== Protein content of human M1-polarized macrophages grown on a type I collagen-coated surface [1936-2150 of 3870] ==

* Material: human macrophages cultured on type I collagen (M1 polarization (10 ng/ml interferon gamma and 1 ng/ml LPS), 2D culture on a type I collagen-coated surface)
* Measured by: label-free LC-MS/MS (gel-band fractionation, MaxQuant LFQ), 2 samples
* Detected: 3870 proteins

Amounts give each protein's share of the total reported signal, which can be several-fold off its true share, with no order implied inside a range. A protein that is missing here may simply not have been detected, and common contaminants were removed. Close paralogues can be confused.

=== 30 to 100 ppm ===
{"gene name": "AAMDC", "protein id": "Q9H7C9", "protein name": "Mth938 domain-containing protein"}
{"gene name": "ABCD1", "protein id": "P33897", "protein name": "ATP-binding cassette sub-family D member 1"}
{"gene name": "ABHD16A", "protein id": "O95870", "protein name": "Phosphatidylserine lipase ABHD16A"}
{"gene name": "ABI3", "protein id": "Q9P2A4", "protein name": "ABI gene family member 3"}
{"gene name": "ACSS2", "protein id": "Q9NR19", "protein name": "Acetyl-coenzyme A synthetase, cytoplasmic"}
{"gene name": "ACTR1B", "protein id": "P42025", "protein name": "Beta-centractin"}
{"gene name": "ADA2", "protein id": "Q9NZK5", "protein name": "Adenosine deaminase 2"}
{"gene name": "AGK", "protein id": "Q53H12", "protein name": "Acylglycerol kinase, mitochondrial"}
{"gene name": "AGL", "protein id": "P35573", "protein name": "Glycogen debranching enzyme"}
{"gene name": "AIFM2", "protein id": "Q9BRQ8", "protein name": "Ferroptosis suppressor protein 1"}
{"gene name": "ALDH1B1", "protein id": "P30837", "protein name": "Aldehyde dehydrogenase X, mitochondrial"}
{"gene name": "ALOX15", "protein id": "P16050", "protein name": "Polyunsaturated fatty acid lipoxygenase ALOX15"}
{"gene name": "AOAH", "protein id": "P28039", "protein name": "Acyloxyacyl hydrolase"}
{"gene name": "AP1G2", "protein id": "O75843", "protein name": "AP-1 complex subunit gamma-like 2"}
{"gene name": "APOBEC3C", "protein id": "Q9NRW3", "protein name": "DNA dC->dU-editing enzyme APOBEC-3C"}
{"gene name": "APOO", "protein id": "Q9BUR5", "protein name": "MICOS complex subunit MIC26"}
{"gene name": "ARFGAP2", "protein id": "Q8N6H7", "protein name": "ADP-ribosylation factor GTPase-activating protein 2"}
{"gene name": "ARHGEF7", "protein id": "Q14155", "protein name": "Rho guanine nucleotide exchange factor 7"}
{"gene name": "ASCC3", "protein id": "Q8N3C0", "protein name": "Activating signal cointegrator 1 complex subunit 3"}
{"gene name": "ATM", "protein id": "Q13315", "protein name": "Serine-protein kinase ATM"}
{"gene name": "ATP1B1", "protein id": "P05026", "protein name": "Sodium/potassium-transporting ATPase subunit beta-1"}
{"gene name": "ATP6", "protein id": "S4V2L4", "protein name": "ATP synthase subunit a"}
{"gene name": "BCKDK", "protein id": "O14874", "protein name": "Branched-chain alpha-ketoacid dehydrogenase kinase"}
{"gene name": "BIRC6", "protein id": "Q9NR09", "protein name": "Dual E2 ubiquitin-conjugating enzyme/E3 ubiquitin-protein ligase BIRC6"}
{"gene name": "BLOC1S1", "protein id": "P78537", "protein name": "Biogenesis of lysosome-related organelles complex 1 subunit 1"}
{"gene name": "BPNT1", "protein id": "O95861", "protein name": "3'(2'),5'-bisphosphate nucleotidase 1"}
{"gene name": "CAMK1D", "protein id": "Q8IU85", "protein name": "Calcium/calmodulin-dependent protein kinase type 1D"}
{"gene name": "CARM1", "protein id": "Q86X55", "protein name": "Histone-arginine methyltransferase CARM1"}
{"gene name": "CBFB", "protein id": "Q13951", "protein name": "Core-binding factor subunit beta"}
{"gene name": "CBX1", "protein id": "P83916", "protein name": "Chromobox protein homolog 1"}
{"gene name": "CDK5RAP3", "protein id": "Q96JB5", "protein name": "CDK5 regulatory subunit-associated protein 3"}
{"gene name": "CELF2", "protein id": "O95319", "protein name": "CUGBP Elav-like family member 2"}
{"gene name": "CHORDC1", "protein id": "Q9UHD1", "protein name": "Cysteine and histidine-rich domain-containing protein 1"}
{"gene name": "CLPB", "protein id": "Q9H078", "protein name": "Mitochondrial disaggregase"}
{"gene name": "CLPP", "protein id": "Q16740", "protein name": "ATP-dependent Clp protease proteolytic subunit, mitochondrial"}
{"gene name": "CMC1", "protein id": "Q7Z7K0", "protein name": "COX assembly mitochondrial protein homolog"}
{"gene name": "COMMD10", "protein id": "Q9Y6G5", "protein name": "COMM domain-containing protein 10"}
{"gene name": "COMMD7", "protein id": "Q86VX2", "protein name": "COMM domain-containing protein 7"}
{"gene name": "COPS2", "protein id": "P61201", "protein name": "COP9 signalosome complex subunit 2"}
{"gene name": "COX7A2L", "protein id": "O14548", "protein name": "Cytochrome c oxidase subunit 7A2-like, mitochondrial"}
{"gene name": "CRLF3", "protein id": "Q8IUI8", "protein name": "Cytokine receptor-like factor 3"}
{"gene name": "CSNK2A2", "protein id": "P19784", "protein name": "Casein kinase II subunit alpha'"}
{"gene name": "CSNK2B", "protein id": "P67870", "protein name": "Casein kinase II subunit beta"}
{"gene name": "CUL1", "protein id": "Q13616", "protein name": "Cullin-1"}
{"gene name": "CUL3", "protein id": "Q13618", "protein name": "Cullin-3"}
{"gene name": "CUL4A", "protein id": "Q13619", "protein name": "Cullin-4A"}
{"gene name": "CYP20A1", "protein id": "Q6UW02", "protein name": "Cytochrome P450 20A1"}
{"gene name": "DCK", "protein id": "P27707", "protein name": "Deoxycytidine kinase"}
{"gene name": "DCPS", "protein id": "Q96C86", "protein name": "m7GpppX diphosphatase"}
{"gene name": "DCTN5", "protein id": "Q9BTE1", "protein name": "Dynactin subunit 5"}
{"gene name": "DDX19A", "protein id": "Q9NUU7", "protein name": "ATP-dependent RNA helicase DDX19A"}
{"gene name": "DDX39A", "protein id": "O00148", "protein name": "ATP-dependent RNA helicase DDX39A"}
{"gene name": "DNAJB1", "protein id": "P25685", "protein name": "DnaJ homolog subfamily B member 1"}
{"gene name": "DNAJC10", "protein id": "Q8IXB1", "protein name": "DnaJ homolog subfamily C member 10"}
{"gene name": "DNAJC7", "protein id": "Q99615", "protein name": "DnaJ homolog subfamily C member 7"}
{"gene name": "DNMT1", "protein id": "P26358", "protein name": "DNA (cytosine-5)-methyltransferase 1"}
{"gene name": "DPYD", "protein id": "Q12882", "protein name": "Dihydropyrimidine dehydrogenase [NADP(+)]"}
{"gene name": "DRG1", "protein id": "Q9Y295", "protein name": "Developmentally-regulated GTP-binding protein 1"}
{"gene name": "DYNC1LI2", "protein id": "O43237", "protein name": "Cytoplasmic dynein 1 light intermediate chain 2"}
{"gene name": "EIF3G", "protein id": "O75821", "protein name": "Eukaryotic translation initiation factor 3 subunit G"}
{"gene name": "EMC3", "protein id": "Q9P0I2", "protein name": "ER membrane protein complex subunit 3"}
{"gene name": "ENTPD1", "protein id": "P49961", "protein name": "Ectonucleoside triphosphate diphosphohydrolase 1"}
{"gene name": "EPN1", "protein id": "Q9Y6I3", "protein name": "Epsin-1"}
{"gene name": "EXOC2", "protein id": "Q96KP1", "protein name": "Exocyst complex component 2"}
{"gene name": "FARSA", "protein id": "Q9Y285", "protein name": "Phenylalanine--tRNA ligase alpha subunit"}
{"gene name": "FARSB", "protein id": "Q9NSD9", "protein name": "Phenylalanine--tRNA ligase beta subunit"}
{"gene name": "FDX1", "protein id": "P10109", "protein name": "Adrenodoxin, mitochondrial"}
{"gene name": "FNDC3B", "protein id": "Q53EP0", "protein name": "Fibronectin type III domain-containing protein 3B"}
{"gene name": "GATD1", "protein id": "Q8NB37", "protein name": "Glutamine amidotransferase-like class 1 domain-containing protein 1"}
{"gene name": "GATM", "protein id": "P50440", "protein name": "Glycine amidinotransferase, mitochondrial"}
{"gene name": "GCH1", "protein id": "P30793", "protein name": "GTP cyclohydrolase 1"}
{"gene name": "GCHFR", "protein id": "P30047", "protein name": "GTP cyclohydrolase 1 feedback regulatory protein"}
{"gene name": "GCLM", "protein id": "P48507", "protein name": "Glutamate--cysteine ligase regulatory subunit"}
{"gene name": "GFM1", "protein id": "Q96RP9", "protein name": "Elongation factor G, mitochondrial"}
{"gene name": "GGA1", "protein id": "Q9UJY5", "protein name": "ADP-ribosylation factor-binding protein GGA1"}
{"gene name": "GIMAP7", "protein id": "Q8NHV1", "protein name": "GTPase IMAP family member 7"}
{"gene name": "GORASP2", "protein id": "Q9H8Y8", "protein name": "Golgi reassembly-stacking protein 2"}
{"gene name": "GRK2/GRK3", "protein id": "P25098", "protein name": "Beta-adrenergic receptor kinase 1"}
{"gene name": "GSDME", "protein id": "O60443", "protein name": "Gasdermin-E"}
{"gene name": "GTF2I", "protein id": "P78347", "protein name": "General transcription factor II-I"}
{"gene name": "HDAC1", "protein id": "Q13547", "protein name": "Histone deacetylase 1"}
{"gene name": "HECTD3", "protein id": "Q5T447", "protein name": "E3 ubiquitin-protein ligase HECTD3"}
{"gene name": "IDH3G", "protein id": "P51553", "protein name": "Isocitrate dehydrogenase [NAD] subunit gamma, mitochondrial"}
{"gene name": "IER3IP1", "protein id": "Q9Y5U9", "protein name": "Immediate early response 3-interacting protein 1"}
{"gene name": "IFI44L", "protein id": "Q53G44", "protein name": "Interferon-induced protein 44-like"}
{"gene name": "ITSN1", "protein id": "Q15811", "protein name": "Intersectin-1"}
{"gene name": "KPNA3", "protein id": "O00505", "protein name": "Importin subunit alpha-4"}
{"gene name": "LACTB2", "protein id": "Q53H82", "protein name": "Endoribonuclease LACTB2"}
{"gene name": "LAMTOR5", "protein id": "O43504", "protein name": "Ragulator complex protein LAMTOR5"}
{"gene name": "LARP1", "protein id": "Q6PKG0", "protein name": "La-related protein 1"}
{"gene name": "LGALS3BP", "protein id": "Q08380", "protein name": "Galectin-3-binding protein"}
{"gene name": "LSM3", "protein id": "P62310", "protein name": "U6 snRNA-associated Sm-like protein LSm3"}
{"gene name": "LSM6", "protein id": "P62312", "protein name": "U6 snRNA-associated Sm-like protein LSm6"}
{"gene name": "MAP7D1", "protein id": "Q3KQU3", "protein name": "MAP7 domain-containing protein 1"}
{"gene name": "MFSD1", "protein id": "Q9H3U5", "protein name": "Lysosomal dipeptide transporter MFSD1"}
{"gene name": "MFSD10", "protein id": "Q14728", "protein name": "Major facilitator superfamily domain-containing protein 10"}
{"gene name": "MRPL41", "protein id": "Q8IXM3", "protein name": "Large ribosomal subunit protein mL41"}
{"gene name": "MSR1", "protein id": "P21757", "protein name": "Macrophage scavenger receptor types I and II"}
{"gene name": "MTX1", "protein id": "Q13505", "protein name": "Metaxin-1"}
{"gene name": "MYCBP2", "protein id": "O75592", "protein name": "E3 ubiquitin-protein ligase MYCBP2"}
{"gene name": "NAGLU", "protein id": "P54802", "protein name": "Alpha-N-acetylglucosaminidase"}
{"gene name": "NAPG", "protein id": "Q99747", "protein name": "Gamma-soluble NSF attachment protein"}
{"gene name": "NBAS", "protein id": "A2RRP1", "protein name": "NBAS subunit of NRZ tethering complex"}
{"gene name": "NCBP1", "protein id": "Q09161", "protein name": "Nuclear cap-binding protein subunit 1"}
{"gene name": "NDUFA10", "protein id": "O95299", "protein name": "NADH dehydrogenase [ubiquinone] 1 alpha subcomplex subunit 10, mitochondrial"}
{"gene name": "NDUFA2", "protein id": "O43678", "protein name": "NADH dehydrogenase [ubiquinone] 1 alpha subcomplex subunit 2"}
{"gene name": "NDUFA5", "protein id": "Q16718", "protein name": "NADH dehydrogenase [ubiquinone] 1 alpha subcomplex subunit 5"}
{"gene name": "NDUFA8", "protein id": "P51970", "protein name": "NADH dehydrogenase [ubiquinone] 1 alpha subcomplex subunit 8"}
{"gene name": "NDUFB11", "protein id": "Q9NX14", "protein name": "NADH dehydrogenase [ubiquinone] 1 beta subcomplex subunit 11, mitochondrial"}
{"gene name": "NDUFB9", "protein id": "Q9Y6M9", "protein name": "NADH dehydrogenase [ubiquinone] 1 beta subcomplex subunit 9"}
{"gene name": "NDUFS5", "protein id": "O43920", "protein name": "NADH dehydrogenase [ubiquinone] iron-sulfur protein 5"}
{"gene name": "NDUFV1", "protein id": "P49821", "protein name": "NADH dehydrogenase [ubiquinone] flavoprotein 1, mitochondrial"}
{"gene name": "NEDD8", "protein id": "Q15843", "protein name": "Ubiquitin-like protein NEDD8"}
{"gene name": "NEK7", "protein id": "Q8TDX7", "protein name": "Serine/threonine-protein kinase Nek7"}
{"gene name": "NLRC4", "protein id": "Q9NPP4", "protein name": "NLR family CARD domain-containing protein 4"}
{"gene name": "NMT1", "protein id": "P30419", "protein name": "Glycylpeptide N-tetradecanoyltransferase 1"}
{"gene name": "NT5C3A", "protein id": "Q9H0P0", "protein name": "Cytosolic 5'-nucleotidase 3A"}
{"gene name": "NUB1", "protein id": "Q9Y5A7", "protein name": "NEDD8 ultimate buster 1"}
{"gene name": "NUBP1", "protein id": "P53384", "protein name": "Cytosolic Fe-S cluster assembly factor NUBP1"}
{"gene name": "NUBP2", "protein id": "Q9Y5Y2", "protein name": "Cytosolic Fe-S cluster assembly factor NUBP2"}
{"gene name": "NUCB1", "protein id": "Q02818", "protein name": "Nucleobindin-1"}
{"gene name": "NUDC", "protein id": "Q9Y266", "protein name": "Nuclear migration protein nudC"}
{"gene name": "NUDT16", "protein id": "Q96DE0", "protein name": "U8 snoRNA-decapping enzyme"}
{"gene name": "NUP133", "protein id": "Q8WUM0", "protein name": "Nuclear pore complex protein Nup133"}
{"gene name": "NUP153", "protein id": "P49790", "protein name": "Nuclear pore complex protein Nup153"}
{"gene name": "OCIAD1", "protein id": "Q9NX40", "protein name": "OCIA domain-containing protein 1"}
{"gene name": "OPLAH", "protein id": "O14841", "protein name": "5-oxoprolinase"}
{"gene name": "ORMDL1/ORMDL2", "protein id": "Q9P0S3", "protein name": "ORM1-like protein 1"}
{"gene name": "OSBPL11", "protein id": "Q9BXB4", "protein name": "Oxysterol-binding protein-related protein 11"}
{"gene name": "OVCA2", "protein id": "Q8WZ82", "protein name": "Esterase OVCA2"}
{"gene name": "PACS1", "protein id": "Q6VY07", "protein name": "Phosphofurin acidic cluster sorting protein 1"}
{"gene name": "PARP9", "protein id": "Q8IXQ6", "protein name": "Protein mono-ADP-ribosyltransferase PARP9"}
{"gene name": "PCCA", "protein id": "P05165", "protein name": "Propionyl-CoA carboxylase alpha chain, mitochondrial"}
{"gene name": "PDPR", "protein id": "Q8NCN5", "protein name": "Pyruvate dehydrogenase phosphatase regulatory subunit, mitochondrial"}
{"gene name": "PDS5B", "protein id": "Q9NTI5", "protein name": "Sister chromatid cohesion protein PDS5 homolog B"}
{"gene name": "PGAM5", "protein id": "Q96HS1", "protein name": "Serine/threonine-protein phosphatase PGAM5, mitochondrial"}
{"gene name": "PHKA2", "protein id": "P46019", "protein name": "Phosphorylase b kinase regulatory subunit alpha, liver isoform"}
{"gene name": "PIK3R1", "protein id": "P27986", "protein name": "Phosphatidylinositol 3-kinase regulatory subunit alpha"}
{"gene name": "PLBD1", "protein id": "Q6P4A8", "protein name": "Phospholipase B-like 1"}
{"gene name": "PMPCA", "protein id": "Q10713", "protein name": "Mitochondrial-processing peptidase subunit alpha"}
{"gene name": "PMPCB", "protein id": "O75439", "protein name": "Mitochondrial-processing peptidase subunit beta"}
{"gene name": "PNKD", "protein id": "Q8N490", "protein name": "Probable thioesterase PNKD"}
{"gene name": "PNN", "protein id": "Q9H307", "protein name": "Pinin"}
{"gene name": "PPM1A", "protein id": "P35813", "protein name": "Protein phosphatase 1A"}
{"gene name": "PPP1CC", "protein id": "P36873", "protein name": "Serine/threonine-protein phosphatase PP1-gamma catalytic subunit"}
{"gene name": "PPP1R21", "protein id": "Q6ZMI0", "protein name": "Protein phosphatase 1 regulatory subunit 21"}
{"gene name": "PPP2R5D", "protein id": "Q14738", "protein name": "Serine/threonine-protein phosphatase 2A 56 kDa regulatory subunit delta isoform"}
{"gene name": "PPP4C", "protein id": "P60510", "protein name": "Serine/threonine-protein phosphatase 4 catalytic subunit"}
{"gene name": "PREB", "protein id": "Q9HCU5", "protein name": "Guanine nucleotide-exchange factor SEC12"}
{"gene name": "PRKCA", "protein id": "P17252", "protein name": "Protein kinase C alpha type"}
{"gene name": "PSEN1", "protein id": "P49768", "protein name": "Presenilin-1"}
{"gene name": "PSMB7", "protein id": "Q99436", "protein name": "Proteasome subunit beta type-7"}
{"gene name": "PSMD9", "protein id": "O00233", "protein name": "26S proteasome non-ATPase regulatory subunit 9"}
{"gene name": "PURA", "protein id": "Q00577", "protein name": "Transcriptional activator protein Pur-alpha"}
{"gene name": "RAB3GAP1", "protein id": "Q15042", "protein name": "Rab3 GTPase-activating protein catalytic subunit"}
{"gene name": "RABGAP1", "protein id": "Q9Y3P9", "protein name": "Rab GTPase-activating protein 1"}
{"gene name": "RASA1", "protein id": "P20936", "protein name": "Ras GTPase-activating protein 1"}
{"gene name": "RBBP9", "protein id": "O75884", "protein name": "Serine hydrolase RBBP9"}
{"gene name": "RBM39", "protein id": "Q14498", "protein name": "RNA-binding protein 39"}
{"gene name": "RBM47", "protein id": "A0AV96", "protein name": "RNA-binding protein 47"}
{"gene name": "RETSAT", "protein id": "Q6NUM9", "protein name": "All-trans-retinol 13,14-reductase"}
{"gene name": "RMDN3", "protein id": "Q96TC7", "protein name": "Regulator of microtubule dynamics protein 3"}
{"gene name": "RPA3", "protein id": "P35244", "protein name": "Replication protein A 14 kDa subunit"}
{"gene name": "RPRD1B", "protein id": "Q9NQG5", "protein name": "Regulation of nuclear pre-mRNA domain-containing protein 1B"}
{"gene name": "SAE1", "protein id": "Q9UBE0", "protein name": "SUMO-activating enzyme subunit 1"}
{"gene name": "SART1", "protein id": "O43290", "protein name": "U4/U6.U5 tri-snRNP-associated protein 1"}
{"gene name": "SASH3", "protein id": "O75995", "protein name": "SAM and SH3 domain-containing protein 3"}
{"gene name": "SEC24A", "protein id": "O95486", "protein name": "Protein transport protein Sec24A"}
{"gene name": "SEPHS1", "protein id": "P49903", "protein name": "Selenide, water dikinase 1"}
{"gene name": "SERPING1", "protein id": "P05155", "protein name": "Plasma protease C1 inhibitor"}
{"gene name": "SF1", "protein id": "Q15637", "protein name": "Splicing factor 1"}
{"gene name": "SGSH", "protein id": "P51688", "protein name": "N-sulphoglucosamine sulphohydrolase"}
{"gene name": "SGTA", "protein id": "O43765", "protein name": "Small glutamine-rich tetratricopeptide repeat-containing protein alpha"}
{"gene name": "SH3GL1", "protein id": "Q99961", "protein name": "Endophilin-A2"}
{"gene name": "SKIC8", "protein id": "Q9GZS3", "protein name": "Superkiller complex protein 8"}
{"gene name": "SLC30A1", "protein id": "Q9Y6M5", "protein name": "Proton-coupled zinc antiporter SLC30A1"}
{"gene name": "SLC30A7", "protein id": "Q8NEW0", "protein name": "Zinc transporter 7"}
{"gene name": "SLC4A2", "protein id": "P04920", "protein name": "Anion exchange protein 2"}
{"gene name": "SNRNP40", "protein id": "Q96DI7", "protein name": "U5 small nuclear ribonucleoprotein 40 kDa protein"}
{"gene name": "SNRNP70", "protein id": "P08621", "protein name": "U1 small nuclear ribonucleoprotein 70 kDa"}
{"gene name": "SNTB1", "protein id": "Q13884", "protein name": "Beta-1-syntrophin"}
{"gene name": "SNX17", "protein id": "Q15036", "protein name": "Sorting nexin-17"}
{"gene name": "SNX18", "protein id": "Q96RF0", "protein name": "Sorting nexin-18"}
{"gene name": "SNX8", "protein id": "Q9Y5X2", "protein name": "Sorting nexin-8"}
{"gene name": "SRGAP2/SRGAP2B/SRGAP2C", "protein id": "O75044", "protein name": "SLIT-ROBO Rho GTPase-activating protein 2"}
{"gene name": "SRRM1", "protein id": "Q8IYB3", "protein name": "Serine/arginine repetitive matrix protein 1"}
{"gene name": "SSRP1", "protein id": "Q08945", "protein name": "FACT complex subunit SSRP1"}
{"gene name": "STAT6", "protein id": "P42226", "protein name": "Signal transducer and activator of transcription 6"}
{"gene name": "STING1", "protein id": "Q86WV6", "protein name": "Stimulator of interferon genes protein"}
{"gene name": "STX8", "protein id": "Q9UNK0", "protein name": "Syntaxin-8"}
{"gene name": "STXBP3", "protein id": "O00186", "protein name": "Syntaxin-binding protein 3"}
{"gene name": "TAX1BP3", "protein id": "O14907", "protein name": "Tax1-binding protein 3"}
{"gene name": "TBC1D5", "protein id": "Q92609", "protein name": "TBC1 domain family member 5"}
{"gene name": "TBCD", "protein id": "Q9BTW9", "protein name": "Tubulin-specific chaperone D"}
{"gene name": "TFG", "protein id": "Q92734", "protein name": "Protein TFG"}
{"gene name": "TIPRL", "protein id": "O75663", "protein name": "TIP41-like protein"}
{"gene name": "TLR8", "protein id": "Q9NR97", "protein name": "Toll-like receptor 8"}
{"gene name": "TMEM230", "protein id": "Q96A57", "protein name": "Transmembrane protein 230"}
{"gene name": "TMEM63A", "protein id": "O94886", "protein name": "Mechanosensitive cation channel TMEM63A"}
{"gene name": "TMSB4X", "protein id": "P62328", "protein name": "Thymosin beta-4"}
{"gene name": "TNIK", "protein id": "Q9UKE5", "protein name": "TRAF2 and NCK-interacting protein kinase"}
{"gene name": "TRAPPC6B", "protein id": "Q86SZ2", "protein name": "Trafficking protein particle complex subunit 6B"}
{"gene name": "TRIP12", "protein id": "Q14669", "protein name": "E3 ubiquitin-protein ligase TRIP12"}
{"gene name": "UBA2", "protein id": "Q9UBT2", "protein name": "SUMO-activating enzyme subunit 2"}
{"gene name": "UBE2Z", "protein id": "Q9H832", "protein name": "Ubiquitin-conjugating enzyme E2 Z"}
{"gene name": "UBXN4", "protein id": "Q92575", "protein name": "UBX domain-containing protein 4"}
{"gene name": "UCHL5", "protein id": "Q9Y5K5", "protein name": "Ubiquitin carboxyl-terminal hydrolase isozyme L5"}
{"gene name": "UNC13D", "protein id": "Q70J99", "protein name": "Protein unc-13 homolog D"}
{"gene name": "UNC45A", "protein id": "Q9H3U1", "protein name": "Protein unc-45 homolog A"}
{"gene name": "USP47", "protein id": "Q96K76", "protein name": "Ubiquitin carboxyl-terminal hydrolase 47"}
{"gene name": "VPS26B", "protein id": "Q4G0F5", "protein name": "Vacuolar protein sorting-associated protein 26B"}
{"gene name": "VPS28", "protein id": "Q9UK41", "protein name": "Vacuolar protein sorting-associated protein 28 homolog"}
{"gene name": "VTI1B", "protein id": "Q9UEU0", "protein name": "Vesicle transport through interaction with t-SNAREs homolog 1B"}
{"gene name": "XYLB", "protein id": "O75191", "protein name": "Xylulose kinase"}
{"gene name": "ZFYVE26", "protein id": "Q68DK2", "protein name": "Zinc finger FYVE domain-containing protein 26"}